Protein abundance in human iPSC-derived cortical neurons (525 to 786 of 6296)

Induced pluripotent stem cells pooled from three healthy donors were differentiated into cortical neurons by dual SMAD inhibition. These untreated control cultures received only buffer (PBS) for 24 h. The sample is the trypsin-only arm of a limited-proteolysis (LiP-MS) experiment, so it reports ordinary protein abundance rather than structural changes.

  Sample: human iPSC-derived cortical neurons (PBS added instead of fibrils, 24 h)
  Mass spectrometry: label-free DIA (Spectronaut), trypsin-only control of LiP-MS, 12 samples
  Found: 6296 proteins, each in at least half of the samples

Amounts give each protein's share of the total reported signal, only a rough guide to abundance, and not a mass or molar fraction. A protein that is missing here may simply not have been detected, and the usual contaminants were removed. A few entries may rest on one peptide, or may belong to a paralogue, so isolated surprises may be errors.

| symbol | protein name | amount (ppm) |
| --- | --- | --- |
| GNAI3 | Guanine nucleotide-binding protein G(i) subunit alpha-3 | 280 |
| MSN | Moesin | 280 |
| FLNB | Filamin-B | 270 |
| SH3BGRL | Adapter SH3BGRL | 270 |
| TNPO1 | Transportin-1 | 270 |
| PAFAH1B2 | Platelet-activating factor acetylhydrolase IB subunit alpha2 | 270 |
| ARPC3 | Actin-related protein 2/3 complex subunit 3 | 270 |
| UBE2I | SUMO-conjugating enzyme UBC9 | 270 |
| ALDH9A1 | 4-trimethylaminobutyraldehyde dehydrogenase | 270 |
| FKBP4 | Peptidyl-prolyl cis-trans isomerase FKBP4 | 270 |
| SPC25 | Kinetochore protein Spc25 | 270 |
| CBX3 | Chromobox protein homolog 3 | 270 |
| SRSF6 | Serine/arginine-rich splicing factor 6 | 270 |
| USP14 | Ubiquitin carboxyl-terminal hydrolase 14 | 270 |
| CSTB | Cystatin-B | 270 |
| SAFB2 | Scaffold attachment factor B2 | 270 |
| COMMD9 | COMM domain-containing protein 9 | 270 |
| H3Y2 | Histone H3.X | 270 |
| PGLS | 6-phosphogluconolactonase | 270 |
| SLC25A11 | Mitochondrial 2-oxoglutarate/malate carrier protein | 260 |
| PSMA1 | Proteasome subunit alpha type-1 | 260 |
| ECHS1 | Enoyl-CoA hydratase, mitochondrial | 260 |
| RPL21 | Large ribosomal subunit protein eL21 | 260 |
| ARL3 | ADP-ribosylation factor-like protein 3 | 260 |
| FAU | Ubiquitin-like FUBI-ribosomal protein eS30 fusion protein | 260 |
| ATP5MF | ATP synthase F(0) complex subunit f, mitochondrial | 260 |
| ARPC1A | Actin-related protein 2/3 complex subunit 1A | 260 |
| PSMA3 | Proteasome subunit alpha type-3 | 260 |
| RAB1B | Ras-related protein Rab-1B | 260 |
| STOML2 | Stomatin-like protein 2, mitochondrial | 260 |
| USP34 | Ubiquitin carboxyl-terminal hydrolase 34 | 260 |
| DDX1 | ATP-dependent RNA helicase DDX1 | 260 |
| DCLK1 | Serine/threonine-protein kinase DCLK1 | 260 |
| RUFY3 | Protein RUFY3 | 260 |
| G3BP2 | Ras GTPase-activating protein-binding protein 2 | 260 |
| ACO2 | Aconitate hydratase, mitochondrial | 250 |
| WNT8B | Protein Wnt-8b | 250 |
| TUBA1C | Tubulin alpha-1C chain | 250 |
| SRI | Sorcin | 250 |
| RNH1 | Ribonuclease inhibitor | 250 |
| MAP1LC3B2/MAP1LC3B | Microtubule-associated protein 1 light chain 3 beta 2 | 250 |
| SRRM2 | Serine/arginine repetitive matrix protein 2 | 250 |
| RAB21 | Ras-related protein Rab-21 | 250 |
| ACTR1A | Alpha-centractin | 250 |
| DHX15 | ATP-dependent RNA helicase DHX15 | 250 |
| DARS1 | Aspartate--tRNA ligase, cytoplasmic | 250 |
| LLGL1 | Lethal(2) giant larvae protein homolog 1 | 250 |
| UFM1 | Ubiquitin-fold modifier 1 | 250 |
| PAFAH1B1 | Platelet-activating factor acetylhydrolase IB subunit beta | 250 |
| PSMC6 | 26S proteasome regulatory subunit 10B | 250 |
| ABAT | 4-aminobutyrate aminotransferase, mitochondrial | 250 |
| PDAP1 | 28 kDa heat- and acid-stable phosphoprotein | 250 |
| MCM3 | DNA replication licensing factor MCM3 | 250 |
| PUF60 | Poly(U)-binding-splicing factor PUF60 | 250 |
| JMJD7 | Bifunctional peptidase and (3S)-lysyl hydroxylase JMJD7 | 250 |
| TXNDC17 | Thioredoxin domain-containing protein 17 | 250 |
| TSN | Translin | 240 |
| PRPF8 | Pre-mRNA-processing-splicing factor 8 | 240 |
| PRMT1 | Protein arginine N-methyltransferase 1 | 240 |
| CLTA | Clathrin light chain A | 240 |
| CAD | Multifunctional protein CAD | 240 |
| SEPTIN9 | Septin-9 | 240 |
| SYNCRIP | Heterogeneous nuclear ribonucleoprotein Q | 240 |
| PHPT1 | 14 kDa phosphohistidine phosphatase | 240 |
| SEPTIN7 | Septin-7 | 240 |
| DYNLL2 | Dynein light chain 2, cytoplasmic | 240 |
| RBM8A | RNA-binding protein 8A | 240 |
| COPB1 | Coatomer subunit beta | 240 |
| DYNLRB1 | Dynein light chain roadblock-type 1 | 240 |
| MAPK1 | Mitogen-activated protein kinase 1 | 240 |
| CPNE1 | Copine-1 | 240 |
| GLOD4 | Glyoxalase domain-containing protein 4 | 240 |
| AARS1 | Alanine--tRNA ligase, cytoplasmic | 240 |
| RAB8A | Ras-related protein Rab-8A | 230 |
| SNAP91 | Clathrin coat assembly protein AP180 | 230 |
| PPIAL4C | Peptidyl-prolyl cis-trans isomerase A-like 4C | 230 |
| AHCYL1 | S-adenosylhomocysteine hydrolase-like protein 1 | 230 |
| THRAP3 | Thyroid hormone receptor-associated protein 3 | 230 |
| RPN2 | Dolichyl-diphosphooligosaccharide--protein glycosyltransferase subunit 2 | 230 |
| ARHGDIA | Rho GDP-dissociation inhibitor 1 | 230 |
| SAP18 | Histone deacetylase complex subunit SAP18 | 230 |
| CNBP | CCHC-type zinc finger nucleic acid binding protein | 230 |
| SMC2 | Structural maintenance of chromosomes protein 2 | 230 |
| TOP2B | DNA topoisomerase 2-beta | 230 |
| ATIC | Bifunctional purine biosynthesis protein ATIC | 230 |
| API5 | Apoptosis inhibitor 5 | 230 |
| TUBB4A | Tubulin beta-4A chain | 230 |
| ENAH | Protein enabled homolog | 230 |
| TPT1 | Translationally-controlled tumor protein | 230 |
| ATXN10 | Ataxin-10 | 230 |
| CACYBP | Calcyclin-binding protein | 230 |
| PSMA4 | Proteasome subunit alpha type-4 | 230 |
| RAB5C | Ras-related protein Rab-5C | 230 |
| PSMC2 | 26S proteasome regulatory subunit 7 | 230 |
| SEC61B | Protein transport protein Sec61 subunit beta | 230 |
| TAF15 | TATA-binding protein-associated factor 2N | 230 |
| CDH2 | Cadherin-2 | 230 |
| CENPV | Centromere protein V | 230 |
| FKBP1A | Peptidyl-prolyl cis-trans isomerase FKBP1A | 230 |
| AP2B1 | AP-2 complex subunit beta | 230 |
| LUC7L2 | Putative RNA-binding protein Luc7-like 2 | 230 |
| SF1 | Splicing factor 1 | 230 |
| SFXN1 | Sideroflexin-1 | 230 |
| CYCS | Cytochrome c | 230 |
| MCM5 | DNA replication licensing factor MCM5 | 230 |
| ARL6IP5 | PRA1 family protein 3 | 230 |
| CTBP1 | C-terminal-binding protein 1 | 230 |
| HSPH1 | Heat shock protein 105 kDa | 220 |
| MTHFD1 | C-1-tetrahydrofolate synthase, cytoplasmic | 220 |
| HDAC2 | Histone deacetylase 2 | 220 |
| BCLAF1 | Bcl-2-associated transcription factor 1 | 220 |
| CYB5R3 | NADH-cytochrome b5 reductase 3 | 220 |
| EFTUD2 | 116 kDa U5 small nuclear ribonucleoprotein component | 220 |
| SLC25A6 | ADP/ATP translocase 3 | 220 |
| RTCB | RNA-splicing ligase RtcB homolog | 220 |
| PSMD2 | 26S proteasome non-ATPase regulatory subunit 2 | 220 |
| PA2G4 | Proliferation-associated protein 2G4 | 220 |
| WDR1 | WD repeat-containing protein 1 | 220 |
| DYNC1I2 | Cytoplasmic dynein 1 intermediate chain 2 | 220 |
| ADRM1 | Proteasomal ubiquitin receptor ADRM1 | 220 |
| RPL39/RPL39P5 | Large ribosomal subunit protein eL39 | 220 |
| CTSB | Cathepsin B | 220 |
| BUB3 | Mitotic checkpoint protein BUB3 | 220 |
| GSN | Gelsolin | 220 |
| RTN4R | Reticulon-4 receptor | 220 |
| DSTN | Destrin | 220 |
| SCP2 | Sterol carrier protein 2 | 220 |
| ACTR3 | Actin-related protein 3 | 220 |
| HYOU1 | Hypoxia up-regulated protein 1 | 210 |
| COPA | Coatomer subunit alpha | 210 |
| RPS17 | Small ribosomal subunit protein eS17 | 210 |
| NIPSNAP1 | Protein NipSnap homolog 1 | 210 |
| LAMTOR1 | Ragulator complex protein LAMTOR1 | 210 |
| SKP1 | S-phase kinase-associated protein 1 | 210 |
| GTF2I | General transcription factor II-I | 210 |
| MYL12B/MYL12A | Myosin regulatory light chain 12B | 210 |
| HSPA4L | Heat shock 70 kDa protein 4L | 210 |
| RPL26 | Large ribosomal subunit protein uL24 | 210 |
| DNM2 | Dynamin-2 | 210 |
| MT-CO2 | Cytochrome c oxidase subunit 2 | 210 |
| AKR7A2 | Aflatoxin B1 aldehyde reductase member 2 | 210 |
| PRDX4 | Peroxiredoxin-4 | 210 |
| MSH6 | DNA mismatch repair protein Msh6 | 210 |
| SOD2 | Superoxide dismutase [Mn], mitochondrial | 210 |
| ELAVL2 | ELAV-like protein 2 | 210 |
| RPL37A | Large ribosomal subunit protein eL43 | 210 |
| SNRPA | U1 small nuclear ribonucleoprotein A | 210 |
| CDC42 | Cell division control protein 42 homolog | 210 |
| MANF | Mesencephalic astrocyte-derived neurotrophic factor | 210 |
| CCT7 | T-complex protein 1 subunit eta | 200 |
| GSTO1 | Glutathione S-transferase omega-1 | 200 |
| ELOB | Elongin-B | 200 |
| EIF2S3 | Eukaryotic translation initiation factor 2 subunit 3 | 200 |
| CASZ1 | Zinc finger protein castor homolog 1 | 200 |
| VPS35 | Vacuolar protein sorting-associated protein 35 | 200 |
| UBA52 | Ubiquitin-ribosomal protein eL40 fusion protein | 200 |
| LSM8 | U6 snRNA-associated Sm-like protein LSm8 | 200 |
| GNS | N-acetylglucosamine-6-sulfatase | 200 |
| PPA1 | Inorganic pyrophosphatase | 200 |
| GARS1 | Glycine--tRNA ligase | 200 |
| DNAJA1 | DnaJ homolog subfamily A member 1 | 200 |
| EIF3C | Eukaryotic translation initiation factor 3 subunit C | 200 |
| RPRD1B | Regulation of nuclear pre-mRNA domain-containing protein 1B | 200 |
| HDLBP | Vigilin | 200 |
| NARS1 | Asparagine--tRNA ligase, cytoplasmic | 200 |
| PRAF2 | PRA1 family protein 2 | 200 |
| MARS1 | Methionine--tRNA ligase, cytoplasmic | 200 |
| FKBP10 | Peptidyl-prolyl cis-trans isomerase FKBP10 | 200 |
| RBM39 | RNA-binding protein 39 | 200 |
| RPL32 | Large ribosomal subunit protein eL32 | 200 |
| KIF5B | Kinesin-1 heavy chain | 200 |
| GART | Trifunctional purine biosynthetic protein adenosine-3 | 200 |
| PFKM | ATP-dependent 6-phosphofructokinase, muscle type | 200 |
| AKR1A1 | Aldo-keto reductase family 1 member A1 | 200 |
| CRKL | Crk-like protein | 200 |
| OLA1 | Obg-like ATPase 1 | 200 |
| NUDC | Nuclear migration protein nudC | 200 |
| PDHA1 | Pyruvate dehydrogenase E1 component subunit alpha, somatic form, mitochondrial | 200 |
| IGF2BP2 | Insulin-like growth factor 2 mRNA-binding protein 2 | 200 |
| ANP32E | Acidic leucine-rich nuclear phosphoprotein 32 family member E | 200 |
| ACLY | ATP-citrate synthase | 190 |
| ITGAV | Integrin alpha-V | 190 |
| GNG5 | Guanine nucleotide-binding protein G(I)/G(S)/G(O) subunit gamma-5 | 190 |
| CLIC4 | Chloride intracellular channel protein 4 | 190 |
| PTGR1 | Prostaglandin reductase 1 | 190 |
| CNOT1 | CCR4-NOT transcription complex subunit 1 | 190 |
| PSMB4 | Proteasome subunit beta type-4 | 190 |
| EBF3 | Transcription factor COE3 | 190 |
| PSMD1 | 26S proteasome non-ATPase regulatory subunit 1 | 190 |
| PLD3 | 5'-3' exonuclease PLD3 | 190 |
| EIF2S1 | Eukaryotic translation initiation factor 2 subunit 1 | 190 |
| CHD4 | Chromodomain-helicase-DNA-binding protein 4 | 190 |
| RPLP1 | Large ribosomal subunit protein P1 | 190 |
| PSMC1 | 26S proteasome regulatory subunit 4 | 190 |
| UQCRC2 | Cytochrome b-c1 complex subunit 2, mitochondrial | 190 |
| GLUD1 | Glutamate dehydrogenase 1, mitochondrial | 190 |
| MYEF2 | Myelin expression factor 2 | 190 |
| SCARB2 | Lysosome membrane protein 2 | 190 |
| SNRPD1 | Small nuclear ribonucleoprotein Sm D1 | 190 |
| SNRPC | U1 small nuclear ribonucleoprotein C | 190 |
| GNAS | Guanine nucleotide-binding protein G(s) subunit alpha isoforms short | 190 |
| IPO7 | Importin-7 | 190 |
| SARS1 | Serine--tRNA ligase, cytoplasmic | 190 |
| DDAH1 | N(G),N(G)-dimethylarginine dimethylaminohydrolase 1 | 190 |
| PSMD13 | 26S proteasome non-ATPase regulatory subunit 13 | 190 |
| HMX3 | Homeobox protein HMX3 | 190 |
| LARS1 | Leucine--tRNA ligase, cytoplasmic | 190 |
| PFDN2 | Prefoldin subunit 2 | 190 |
| FH | Fumarate hydratase, mitochondrial | 190 |
| BCAP31 | B-cell receptor-associated protein 31 | 190 |
| ATP6V1B2 | V-type proton ATPase subunit B, brain isoform | 190 |
| YARS1 | Tyrosine--tRNA ligase, cytoplasmic | 190 |
| PSMB3 | Proteasome subunit beta type-3 | 190 |
| TOP2A | DNA topoisomerase 2-alpha | 190 |
| MAGOHB | Protein mago nashi homolog 2 | 190 |
| VDAC3 | Non-selective voltage-gated ion channel VDAC3 | 180 |
| SMARCC1 | SWI/SNF complex subunit SMARCC1 | 180 |
| COPB2 | Coatomer subunit beta' | 180 |
| EIF4E | Eukaryotic translation initiation factor 4E | 180 |
| BLMH | Bleomycin hydrolase | 180 |
| ADD1 | Alpha-adducin | 180 |
| CHST14 | Carbohydrate sulfotransferase 14 | 180 |
| LRPPRC | Leucine-rich PPR motif-containing protein, mitochondrial | 180 |
| HINT1 | Adenosine 5'-monophosphoramidase HINT1 | 180 |
| PCNA | Proliferating cell nuclear antigen | 180 |
| NSFL1C | NSFL1 cofactor p47 | 180 |
| NSF | Vesicle-fusing ATPase | 180 |
| IDI1 | Isopentenyl-diphosphate Delta-isomerase 1 | 180 |
| U2AF1 | Splicing factor U2AF 35 kDa subunit | 180 |
| ATAT1 | Alpha-tubulin N-acetyltransferase 1 | 180 |
| CXADR | Coxsackievirus and adenovirus receptor | 180 |
| GOT1 | Aspartate aminotransferase, cytoplasmic | 180 |
| USP8 | Ubiquitin carboxyl-terminal hydrolase 8 | 180 |
| EMD | Emerin | 180 |
| HADHB | Trifunctional enzyme subunit beta, mitochondrial | 180 |
| ALDH2 | Aldehyde dehydrogenase, mitochondrial | 180 |
| PTBP2 | Polypyrimidine tract-binding protein 2 | 180 |
| WDR82 | WD repeat-containing protein 82 | 180 |
| LAMP2 | Lysosome-associated membrane glycoprotein 2 | 180 |
| CACNG6 | Voltage-dependent calcium channel gamma-6 subunit | 180 |
| HPCAL1 | Hippocalcin-like protein 1 | 180 |
| EIF6 | Eukaryotic translation initiation factor 6 | 180 |
| RAB1A | Ras-related protein Rab-1A | 180 |
| RTRAF | RNA transcription, translation and transport factor protein | 180 |
| RPL35A | Large ribosomal subunit protein eL33 | 180 |
| POTEJ | POTE ankyrin domain family member J | 180 |
| SF3A3 | Splicing factor 3A subunit 3 | 180 |
| UQCRFS1 | Cytochrome b-c1 complex subunit Rieske, mitochondrial | 180 |
| SPTBN1 | Spectrin beta chain, non-erythrocytic 1 | 180 |
| CTSD | Cathepsin D | 180 |
| IMPDH2 | Inosine-5'-monophosphate dehydrogenase 2 | 180 |
| SLC25A1 | Tricarboxylate transport protein, mitochondrial | 180 |
| PSMC5 | 26S proteasome regulatory subunit 8 | 180 |
| FEN1 | Flap endonuclease 1 | 180 |
| NAPA | Alpha-soluble NSF attachment protein | 180 |
| IPO5 | Importin-5 | 180 |
| RBM4 | RNA-binding protein 4 | 170 |
| NSDHL | Sterol-4-alpha-carboxylate 3-dehydrogenase, decarboxylating | 170 |
| DHCR7 | 7-dehydrocholesterol reductase | 170 |
| FGFBP3 | Fibroblast growth factor-binding protein 3 | 170 |
| VARS1 | Valine--tRNA ligase | 170 |
| ETFB | Electron transfer flavoprotein subunit beta | 170 |